At4g12900, Gamma interferon responsive lysosomal thiol (GILT) reductase family protein in Arabidopsis thaliana

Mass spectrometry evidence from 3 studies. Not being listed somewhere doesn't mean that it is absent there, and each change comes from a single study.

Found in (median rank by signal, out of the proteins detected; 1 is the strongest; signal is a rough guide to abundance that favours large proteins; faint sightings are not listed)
whole plant; no. 5000 of 10000 (1 study)
seedling; no. 3900 of 6100 (1 study)

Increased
apoplastic cell wall-associated proteins extracted with CaCl2 from rosettes of Arabidopsis thaliana accession Col-0; cold acclimation vs non-acclimated: 1.9-fold (n=4)